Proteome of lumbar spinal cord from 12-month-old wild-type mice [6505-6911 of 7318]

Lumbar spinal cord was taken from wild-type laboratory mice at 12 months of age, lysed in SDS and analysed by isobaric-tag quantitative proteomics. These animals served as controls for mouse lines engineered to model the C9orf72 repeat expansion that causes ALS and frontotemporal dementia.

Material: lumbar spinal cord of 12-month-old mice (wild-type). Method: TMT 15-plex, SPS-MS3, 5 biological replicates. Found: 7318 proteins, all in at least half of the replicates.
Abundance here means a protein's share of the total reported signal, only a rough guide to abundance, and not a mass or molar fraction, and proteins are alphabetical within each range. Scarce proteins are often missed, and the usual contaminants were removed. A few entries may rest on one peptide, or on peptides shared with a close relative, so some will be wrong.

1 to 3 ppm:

| gene name | protein |
| --- | --- |
| Abca6 | ATP-binding cassette sub-family A member 6 |
| Acot6 | Acyl-coenzyme A thioesterase 6 |
| Actn3 | Alpha-actinin-3 |
| Adprm | Manganese-dependent ADP-ribose/CDP-alcohol diphosphatase |
| Adra1a | Alpha-1A adrenergic receptor |
| Adra2a | Alpha-2A adrenergic receptor |
| Afap1l2 | Actin filament-associated protein 1-like 2 |
| Aktip | AKT-interacting protein |
| Amn1 | Protein AMN1 homolog |
| Amz2 | Archaemetzincin-2 |
| Anapc11 | Anaphase-promoting complex subunit 11 |
| Ankrd44 | Serine/threonine-protein phosphatase 6 regulatory ankyrin repeat subunit B |
| Ap4m1 | AP-4 complex subunit mu-1 |
| Apoc1 | Apolipoprotein C-I |
| Apoc3 | Apolipoprotein C-III |
| Arb2a | Cotranscriptional regulator ARB2A |
| Arhgap10 | Rho GTPase-activating protein 10 |
| Arhgap24 | Rho GTPase-activating protein 24 |
| Ascc3 | Activating signal cointegrator 1 complex subunit 3 |
| Atp6v0a2 | V-type proton ATPase 116 kDa subunit a 2 |
| Aurkaip1 | Small ribosomal subunit protein mS38 |
| B3galt6 | Beta-1,3-galactosyltransferase 6 |
| Bin3 | Bridging integrator 3 |
| Bmi1 | Polycomb complex protein BMI-1 |
| Bod1 | Biorientation of chromosomes in cell division protein 1 |
| C8a | Complement component C8 alpha chain |
| C8g | Complement component C8 gamma chain |
| Ca10 | Carbonic anhydrase-related protein 10 |
| Ca11 | Carbonic anhydrase-related protein 11 |
| Cacna1c | Voltage-dependent L-type calcium channel subunit alpha-1C |
| Camp | Cathelicidin antimicrobial peptide |
| Cand2 | Cullin-associated NEDD8-dissociated protein 2 |
| Cbx7 | Chromobox protein homolog 7 |
| Cd83 | CD83 antigen |
| Cdh8 | Cadherin-8 |
| Cep131 | Centrosomal protein of 131 kDa |
| Chka | Choline kinase alpha |
| Cib1 | Calcium and integrin-binding protein 1 |
| Cldn1 | Claudin-1 |
| Clptm1l | Lipid scramblase CLPTM1L |
| Colec12 | Collectin-12 |
| Commd8 | COMM domain-containing protein 8 |
| Crabp2 | Cellular retinoic acid-binding protein 2 |
| Crls1 | Cardiolipin synthase (CMP-forming) |
| Csmd3 | CUB and sushi domain-containing protein 3 |
| Ctc1 | CST complex subunit CTC1 |
| Cyb5r4 | Cytochrome b5 reductase 4 |
| Cybrd1 | Plasma membrane ascorbate-dependent reductase CYBRD1 |
| Cyp2u1 | Cytochrome P450 2U1 |
| Dda1 | DET1- and DDB1-associated protein 1 |
| Dennd6b | Protein DENND6B |
| Dnajc1 | DnaJ homolog subfamily C member 1 |
| Dnajc15 | DnaJ homolog subfamily C member 15 |
| Dnajc21 | DnaJ homolog subfamily C member 21 |
| Dok7 | Protein Dok-7 |
| Dpf2 | Zinc finger protein ubi-d4 |
| Dtnbp1 | Dysbindin |
| Dvl2 | Segment polarity protein dishevelled homolog DVL-2 |
| Eef2k | Eukaryotic elongation factor 2 kinase |
| Efcab14 | EF-hand calcium-binding domain-containing protein 14 |
| Efnb1 | Ephrin-B1 |
| Eif2ak3 | Eukaryotic translation initiation factor 2-alpha kinase 3 |
| Eif4ebp2 | Eukaryotic translation initiation factor 4E-binding protein 2 |
| Emg1 | Ribosomal RNA small subunit methyltransferase NEP1 |
| Eml6 | Echinoderm microtubule-associated protein-like 6 |
| Ephb3 | Ephrin type-B receptor 3 |
| F10 | Coagulation factor X |
| Fam107a | Actin-associated protein FAM107A |
| Fam210b | Protein FAM210B, mitochondrial |
| Fbln2 | Fibulin-2 |
| Fchsd1 | F-BAR and double SH3 domains protein 1 |
| Fgd5 | FYVE, RhoGEF and PH domain-containing protein 5 |
| Fkbp10 | Peptidyl-prolyl cis-trans isomerase FKBP10 |
| Frzb | Secreted frizzled-related protein 3 |
| Fsip2 | Fibrous sheath-interacting protein 2 |
| Gabpa | GA-binding protein alpha chain |
| Gabra2 | Gamma-aminobutyric acid receptor subunit alpha-2 |
| Gabra5 | Gamma-aminobutyric acid receptor subunit alpha-5 |
| Ggn | Gametogenetin |
| Glmp | Glycosylated lysosomal membrane protein |
| Glt1d1 | Glycosyltransferase 1 domain-containing protein 1 |
| Gorasp1 | Golgi reassembly-stacking protein 1 |
| Gpr108 | Protein GPR108 |
| Grk3 | G protein-coupled receptor kinase 3 |
| Gsta1 | Glutathione S-transferase A1 |
| Gtf3c1 | General transcription factor 3C polypeptide 1 |
| Hcn3 | Potassium/sodium hyperpolarization-activated cyclic nucleotide-gated channel 3 |
| Heatr5a | HEAT repeat-containing protein 5A |
| Ifi35 | Interferon-induced 35 kDa protein homolog |
| Ifih1 | Interferon-induced helicase C domain-containing protein 1 |
| Igdcc4 | Immunoglobulin superfamily DCC subclass member 4 |
| Igsf1 | Immunoglobulin superfamily member 1 |
| Ints3 | Integrator complex subunit 3 |
| Ipcef1 | Interactor protein for cytohesin exchange factors 1 |
| Kctd21 | BTB/POZ domain-containing protein KCTD21 |
| Keap1 | Kelch-like ECH-associated protein 1 |
| Lamc3 | Laminin subunit gamma-3 |
| Leo1 | RNA polymerase-associated protein LEO1 |
| Lmln | Leishmanolysin-like peptidase |
| Lrfn5 | Leucine-rich repeat and fibronectin type-III domain-containing protein 5 |
| Lrrtm2 | Leucine-rich repeat transmembrane neuronal protein 2 |
| Luzp2 | Leucine zipper protein 2 |
| Mad2l1 | Mitotic spindle assembly checkpoint protein MAD2A |
| Mal2 | Protein MAL2 |
| Map2k3 | Dual specificity mitogen-activated protein kinase kinase 3 |
| Mettl25 | Probable methyltransferase-like protein 25 |
| Mettl3 | N(6)-adenosine-methyltransferase catalytic subunit METTL3 |
| Mgme1 | Mitochondrial genome maintenance exonuclease 1 |
| Mindy3 | Ubiquitin carboxyl-terminal hydrolase MINDY-3 |
| Mkrn1 | E3 ubiquitin-protein ligase makorin-1 |
| Morn4 | MORN repeat-containing protein 4 |
| Mrgpre | Mas-related G-protein coupled receptor member E |
| Mrto4 | mRNA turnover protein 4 homolog |
| Msrb3 | Methionine-R-sulfoxide reductase B3, mitochondrial |
| Mtmr14 | Phosphatidylinositol-3,5-bisphosphate 3-phosphatase MTMR14 |
| Mtus1 | Microtubule-associated tumor suppressor 1 homolog |
| Myd88 | Myeloid differentiation primary response protein MyD88 |
| Mzt2 | Mitotic-spindle organizing protein 2 |
| Naa38 | N-alpha-acetyltransferase 38, NatC auxiliary subunit |
| Nadsyn1 | Glutamine-dependent NAD(+) synthetase |
| Nat2 | Arylamine N-acetyltransferase 2 |
| Ndfip1 | NEDD4 family-interacting protein 1 |
| Ndfip2 | NEDD4 family-interacting protein 2 |
| Ndufaf8 | NADH dehydrogenase [ubiquinone] 1 alpha subcomplex assembly factor 8 |
| Neu3 | Sialidase-3 |
| Nfkbia | NF-kappa-B inhibitor alpha |
| Ngfr | Tumor necrosis factor receptor superfamily member 16 |
| Nifk | MKI67 FHA domain-interacting nucleolar phosphoprotein |
| Nipal4 | Magnesium transporter NIPA4 |
| Nop53 | Ribosome biogenesis protein NOP53 |
| Notch1 | Neurogenic locus notch homolog protein 1 |
| Nr2c2ap | Nuclear receptor 2C2-associated protein |
| Ntng2 | Netrin-G2 |
| Nudt8 | Mitochondrial coenzyme A diphosphatase NUDT8 |
| Obp1a | Odorant-binding protein 1a |
| Obp1b | Odorant-binding protein 1b |
| Osbpl5 | Oxysterol-binding protein-related protein 5 |
| Otud5 | OTU domain-containing protein 5 |
| P01843 | Ig lambda-1 chain C region |
| Pabir1 | P2R1A-PPP2R2A-interacting phosphatase regulator 1 |
| Panx1 | Pannexin-1 |
| Papln | Papilin |
| Pard6a | Partitioning defective 6 homolog alpha |
| Parp12 | Protein mono-ADP-ribosyltransferase PARP12 |
| Paxbp1 | PAX3- and PAX7-binding protein 1 |
| Pcnx3 | Pecanex-like protein 3 |
| Pctp | Phosphatidylcholine transfer protein |
| Pes1 | Pescadillo homolog |
| Pet117 | Protein PET117 homolog, mitochondrial |
| Pgpep1 | Pyroglutamyl-peptidase 1 |
| Pi4k2b | Phosphatidylinositol 4-kinase type 2-beta |
| Plat | Tissue-type plasminogen activator |
| Plekhf2 | Pleckstrin homology domain-containing family F member 2 |
| Plekhh1 | Pleckstrin homology domain-containing family H member 1 |
| Plpp4 | Phospholipid phosphatase 4 |
| Plpp6 | Polyisoprenoid diphosphate/phosphate phosphohydrolase PLPP6 |
| Plscr4 | Phospholipid scramblase 4 |
| Plxdc1 | Plexin domain-containing protein 1 |
| Plxna3 | Plexin-A3 |
| Pnisr | Arginine/serine-rich protein PNISR |
| Pnpla7 | Patatin-like phospholipase domain-containing protein 7 |
| Pofut2 | GDP-fucose protein O-fucosyltransferase 2 |
| Pogz | Pogo transposable element with ZNF domain |
| Polrmt | DNA-directed RNA polymerase, mitochondrial |
| Ppil3 | Peptidyl-prolyl cis-trans isomerase-like 3 |
| Prkd1 | Serine/threonine-protein kinase D1 |
| Prkg2 | cGMP-dependent protein kinase 2 |
| Psmb10 | Proteasome subunit beta type-10 |
| Pstpip1 | Proline-serine-threonine phosphatase-interacting protein 1 |
| Ptcd2 | Pentatricopeptide repeat-containing protein 2, mitochondrial |
| Ptpn12 | Tyrosine-protein phosphatase non-receptor type 12 |
| Ptpn4 | Tyrosine-protein phosphatase non-receptor type 4 |
| Ptprm | Receptor-type tyrosine-protein phosphatase mu |
| Q9CQ90 | Uncharacterized protein C9orf85 homolog |
| Q9CWB7 | Glutaredoxin-like protein C5orf63 homolog |
| Rab26 | Ras-related protein Rab-26 |
| Rab3il1 | Guanine nucleotide exchange factor for Rab-3A |
| Rab40c | Ras-related protein Rab-40C |
| Raver2 | Ribonucleoprotein PTB-binding 2 |
| Rcan3 | Calcipressin-3 |
| Rcbtb2 | RCC1 and BTB domain-containing protein 2 |
| Rdh12 | Retinol dehydrogenase 12 |
| Reln | Reelin |
| Rffl | E3 ubiquitin-protein ligase rififylin |
| Rhbdd1 | Rhomboid-related protein 4 |
| Rhobtb3 | Rho-related BTB domain-containing protein 3 |
| Rnd3 | Rho-related GTP-binding protein RhoE |
| Rnf121 | E3 ubiquitin ligase Rnf121 |
| rp9 | Retinitis pigmentosa 9 protein homolog |
| Rpusd3 | Mitochondrial mRNA pseudouridine synthase Rpusd3 |
| Rrp12 | RRP12-like protein |
| Rrp9 | U3 small nucleolar RNA-interacting protein 2 |
| Rtf1 | RNA polymerase-associated protein RTF1 homolog |
| Rtn4rl2 | Reticulon-4 receptor-like 2 |
| Rusc1 | AP-4 complex accessory subunit RUSC1 |
| Rxrb | Retinoic acid receptor RXR-beta |
| Saal1 | Protein SAAL1 |
| Samd4a | Protein Smaug homolog 1 |
| Sc5d | Lathosterol oxidase |
| Scap | Sterol regulatory element-binding protein cleavage-activating protein |
| Scn3a | Sodium channel protein type 3 subunit alpha |
| Sema4c | Semaphorin-4C |
| Serac1 | Protein SERAC1 |
| Sgf29 | SAGA-associated factor 29 |
| Sh3bp5 | SH3 domain-binding protein 5 |
| Shroom1 | Protein Shroom1 |
| Siah1a | E3 ubiquitin-protein ligase SIAH1A |
| Slc16a7 | Monocarboxylate transporter 2 |
| Slc26a6 | Solute carrier family 26 member 6 |
| Slc5a6 | Sodium-dependent multivitamin transporter |
| Slc66a2 | Solute carrier family 66 member 2 |
| Slc6a8 | Sodium- and chloride-dependent creatine transporter 1 |
| Slco1c1 | Solute carrier organic anion transporter family member 1C1 |
| Smarcd3 | SWI/SNF-related matrix-associated actin-dependent regulator of chromatin subfamily D member 3 |
| Smco4 | Single-pass membrane and coiled-coil domain-containing protein 4 |
| Smg6 | Telomerase-binding protein EST1A |
| Smg8 | Nonsense-mediated mRNA decay factor SMG8 |
| Smtn | Smoothelin |
| Snx10 | Sorting nexin-10 |
| Snx21 | Sorting nexin-21 |
| Spout1 | 28S rRNA (uridine-N(3))-methyltransferase |
| Ssh3 | Protein phosphatase Slingshot homolog 3 |
| Sstr2 | Somatostatin receptor type 2 |
| St3gal6 | Type 2 lactosamine alpha-2,3-sialyltransferase |
| Stbd1 | Starch-binding domain-containing protein 1 |
| Steap2 | Metalloreductase STEAP2 |
| Ston1 | Stonin-1 |
| Surf2 | Surfeit locus protein 2 |
| Sync | Syncoilin |
| Syne2 | Nesprin-2 |
| Synpo2 | Synaptopodin-2 |
| Szt2 | KICSTOR complex protein SZT2 |
| Taf12 | Transcription initiation factor TFIID subunit 12 |
| Taok3 | Serine/threonine-protein kinase TAO3 |
| Tapbpl | Tapasin-related protein |
| Tas1r3 | Taste receptor type 1 member 3 |
| Tbc1d14 | TBC1 domain family member 14 |
| Tbc1d20 | TBC1 domain family member 20 |
| Tenm1 | Teneurin-1 |
| Terf2ip | Telomeric repeat-binding factor 2-interacting protein 1 |
| Tgs1 | Trimethylguanosine synthase |
| Thap4 | Peroxynitrite isomerase THAP4 |
| Them5 | Acyl-coenzyme A thioesterase THEM5 |
| Thoc1 | THO complex subunit 1 |
| Tm2d2 | TM2 domain-containing protein 2 |
| Tmem234 | Transmembrane protein 234 |
| Tmem51 | Transmembrane protein 51 |
| Tnnt3 | Troponin T, fast skeletal muscle |
| Toe1 | Target of EGR1 protein 1 |
| Trabd | TraB domain-containing protein |
| Trafd1 | TRAF-type zinc finger domain-containing protein 1 |
| Trim33 | E3 ubiquitin-protein ligase TRIM33 |
| Trmt5 | tRNA (guanine(37)-N(1))-methyltransferase |
| Trmt61a | tRNA (adenine(58)-N(1))-methyltransferase catalytic subunit TRMT61A |
| Ttc9b | Tetratricopeptide repeat protein 9B |
| Tub | Tubby protein |
| Tvp23b | Golgi apparatus membrane protein TVP23 homolog B |
| Uaca | Uveal autoantigen with coiled-coil domains and ankyrin repeats |
| Ube2j2 | Ubiquitin-conjugating enzyme E2 J2 |
| Unc79 | Protein unc-79 homolog |
| Uqcc3 | Ubiquinol-cytochrome-c reductase complex assembly factor 3 |
| Usp33 | Ubiquitin carboxyl-terminal hydrolase 33 |
| Vopp1 | WW domain binding protein VOPP1 |
| Vwc2 | Brorin |
| Xkr7 | XK-related protein 7 |
| Xrcc4 | DNA repair protein XRCC4 |
| Ythdc1 | YTH domain-containing protein 1 |
| Yy1 | Transcriptional repressor protein YY1 |
| Zbtb17 | Zinc finger and BTB domain-containing protein 17 |
| Zbtb7a | Zinc finger and BTB domain-containing protein 7A |
| Zc3h13 | Zinc finger CCCH domain-containing protein 13 |
| Zdhhc3 | Palmitoyltransferase ZDHHC3 |
| Zfand6 | AN1-type zinc finger protein 6 |
| Zftraf1 | Zinc finger TRAF-type-containing protein 1 |
| Znf22 | Zinc finger protein 22 |
| Znf346 | Zinc finger protein 346 |
| Znf740 | Zinc finger protein 740 |

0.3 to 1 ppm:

| gene name | protein name |
| --- | --- |
| Acacb | Acetyl-CoA carboxylase 2 |
| Acot8 | Acyl-coenzyme A thioesterase 8 |
| Afg3l1 | Mitochondrial inner membrane m-AAA protease component AFG3L1 |
| Ajap1 | Adherens junction-associated protein 1 |
| Alg14 | UDP-N-acetylglucosamine transferase subunit ALG14 |
| Alg3 | Dol-P-Man:Man(5)GlcNAc(2)-PP-Dol alpha-1,3-mannosyltransferase |
| Ankrd54 | Ankyrin repeat domain-containing protein 54 |
| Arhgef25 | Rho guanine nucleotide exchange factor 25 |
| Asf1a | Histone chaperone ASF1A |
| Bloc1s4 | Biogenesis of lysosome-related organelles complex 1 subunit 4 |
| C9 | Complement component C9 |
| Casq1 | Calsequestrin-1 |
| Ccnk | Cyclin-K |
| Cd36 | Platelet glycoprotein 4 |
| Cgrrf1 | Cell growth regulator with RING finger domain protein 1 |
| Champ1 | Chromosome alignment-maintaining phosphoprotein 1 |
| Cic | Protein capicua homolog |
| Clec3b | Tetranectin |
| Colgalt1 | Procollagen galactosyltransferase 1 |
| Commd7 | COMM domain-containing protein 7 |
| Cpne8 | Copine-8 |
| Csmd1 | CUB and sushi domain-containing protein 1 |
| Cul7 | Cullin-7 |
| Dcp1a | mRNA-decapping enzyme 1A |
| Dcun1d4 | DCN1-like protein 4 |
| Def6 | Differentially expressed in FDCP 6 |
| Desi1 | Desumoylating isopeptidase 1 |
| Dlg5 | Disks large homolog 5 |
| Dnajc18 | DnaJ homolog subfamily C member 18 |
| Dnal4 | Dynein axonemal light chain 4 |
| Dock6 | Dedicator of cytokinesis protein 6 |
| Epha10 | Ephrin type-A receptor 10 |
| Ephb6 | Ephrin type-B receptor 6 |
| Evpl | Envoplakin |
| Exoc3l4 | Exocyst complex component 3-like protein 4 |
| Fam118a | Protein FAM118A |
| Fbxo33 | F-box only protein 33 |
| Fgd4 | FYVE, RhoGEF and PH domain-containing protein 4 |
| Fuca2 | Plasma alpha-L-fucosidase |
| Gatad2a | Transcriptional repressor p66 alpha |
| Gpc3 | Glypican-3 |
| Grem2 | Gremlin-2 |
| Grid2ip | Delphilin |
| H3c1 | Histone H3.1 |
| Hddc3 | Guanosine-3',5'-bis(diphosphate) 3'-pyrophosphohydrolase MESH1 |
| Hmgcs2 | Hydroxymethylglutaryl-CoA synthase, mitochondrial |
| Ints6 | Integrator complex subunit 6 |
| Kmt2a | Histone-lysine N-methyltransferase 2A |
| Krit1 | Krev interaction trapped protein 1 |
| Lix1l | LIX1-like protein |
| Lrrk2 | Leucine-rich repeat serine/threonine-protein kinase 2 |
| Lsr | Lipolysis-stimulated lipoprotein receptor |
| Lypd6b | Ly6/PLAUR domain-containing protein 6B |
| Man1a1 | Mannosyl-oligosaccharide 1,2-alpha-mannosidase IA |
| Mcm3ap | Germinal-center associated nuclear protein |
| Med1 | Mediator of RNA polymerase II transcription subunit 1 |
| Mettl15 | 12S rRNA N(4)-cytidine methyltransferase METTL15 |
| Mst1r | Macrophage-stimulating protein receptor |
| Nfkb2 | Nuclear factor NF-kappa-B p100 subunit |
| Nop9 | Nucleolar protein 9 |
| Nptx2 | Neuronal pentraxin-2 |
| Nr2f1 | COUP transcription factor 1 |
| Nrbf2 | Nuclear receptor-binding factor 2 |
| Ntn1 | Netrin-1 |
| P04940 | Ig kappa chain V-VI region NQ2-17.4.1 |
| Pak4 | Serine/threonine-protein kinase PAK 4 |
| Pcdhb14 | Protocadherin beta-14 |
| Pdgfra | Platelet-derived growth factor receptor alpha |
| Pid1 | PTB-containing, cubilin and LRP1-interacting protein |
| Pigq | Phosphatidylinositol N-acetylglucosaminyltransferase subunit Q |
| Pkd2 | Polycystin-2 |
| Plce1 | 1-phosphatidylinositol 4,5-bisphosphate phosphodiesterase epsilon-1 |
| Plxnd1 | Plexin-D1 |
| Polr3k | DNA-directed RNA polymerase III subunit RPC10 |
| Ppfibp2 | Liprin-beta-2 |
| Prorsd1 | Prolyl-tRNA synthetase associated domain-containing protein 1 |
| Pus1 | Pseudouridylate synthase 1 homolog |
| Pus7 | Pseudouridylate synthase 7 homolog |
| Q5EBG8 | Uncharacterized protein C1orf50 homolog |
| Q9D7E4 | UPF0449 protein C19orf25 homolog |
| Qtrt2 | Queuine tRNA-ribosyltransferase accessory subunit 2 |
| Rbfa | Putative ribosome-binding factor A, mitochondrial |
| Rbm7 | RNA-binding protein 7 |
| Rngtt | mRNA-capping enzyme |
| Rpgrip1l | Protein fantom |
| Rpl7l1 | Large ribosomal subunit protein uL30-like 1 |
| Rtn2 | Reticulon-2 |
| Rtp3 | Receptor-transporting protein 3 |
| Rusc2 | AP-4 complex accessory subunit RUSC2 |
| Sap30bp | SAP30-binding protein |
| Sbno2 | Protein strawberry notch homolog 2 |
| Scaf1 | Splicing factor, arginine/serine-rich 19 |
| Selenoi | Ethanolaminephosphotransferase 1 |
| Senp7 | Sentrin-specific protease 7 |
| Setd2 | Histone-lysine N-methyltransferase SETD2 |
| Sh3pxd2a | SH3 and PX domain-containing protein 2A |
| Shisa7 | Protein shisa-7 |
| Slc12a7 | Solute carrier family 12 member 7 |
| Slc25a35 | Solute carrier family 25 member 35 |
| Slc45a1 | Proton-associated sugar transporter A |
| Slc45a4 | Solute carrier family 45 member 4 |
| Slx9 | Ribosome biogenesis protein SLX9 homolog |
| Snx8 | Sorting nexin-8 |
| Stat6 | Signal transducer and transcription activator 6 |
| Steep1 | STING ER exit protein |
| Tbc1d12 | TBC1 domain family member 12 |
| Tex10 | Testis-expressed protein 10 |
| Tmem120b | Transmembrane protein 120B |
| Tmem14c | Transmembrane protein 14C |
| Tmem179b | Transmembrane protein 179B |
| Tmem198 | Transmembrane protein 198 |
| Tmem255a | Transmembrane protein 255A |
| Tmem50a | Transmembrane protein 50A |
| Tmem59 | Transmembrane protein 59 |
| Tmtc3 | Protein O-mannosyl-transferase TMTC3 |
| Tor2a | Torsin-2A |
| Trim35 | E3 ubiquitin-protein ligase TRIM35 |
| Trim67 | Tripartite motif-containing protein 67 |
| Triobp | TRIO and F-actin-binding protein |
| Tspyl1 | Testis-specific Y-encoded-like protein 1 |
| Ube2g2 | Ubiquitin-conjugating enzyme E2 G2 |
| Usp16 | Ubiquitin carboxyl-terminal hydrolase 16 |
| Vstm2l | V-set and transmembrane domain-containing protein 2-like protein |
| Wdr35 | WD repeat-containing protein 35 |
| Wdr43 | WD repeat-containing protein 43 |
| Wdtc1 | WD and tetratricopeptide repeats protein 1 |
| Wwc1 | Protein KIBRA |
| Zc3h6 | Zinc finger CCCH domain-containing protein 6 |
| Zmym3 | Zinc finger MYM-type protein 3 |
| Zrsr2-ps1 | U2 small nuclear ribonucleoprotein auxiliary factor 35 kDa subunit-related protein 2-like |